## ASS1, Argininosuccinate synthase, Callithrix jacchus

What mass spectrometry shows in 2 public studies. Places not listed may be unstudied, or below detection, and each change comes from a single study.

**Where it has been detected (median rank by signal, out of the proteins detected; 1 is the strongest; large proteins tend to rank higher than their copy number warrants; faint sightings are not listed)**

• testis — no. 860 of 2500 (1 study)
• testicular peritubular cells — no. 1100 of 2200 (1 study)

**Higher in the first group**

• bleomycin (25 µg/ml, 24 h, analysed after 10 days) vs DMSO vehicle [immortalized marmoset testicular peritubular cells (iMKTPC) in culture]: 2.2× (n=4)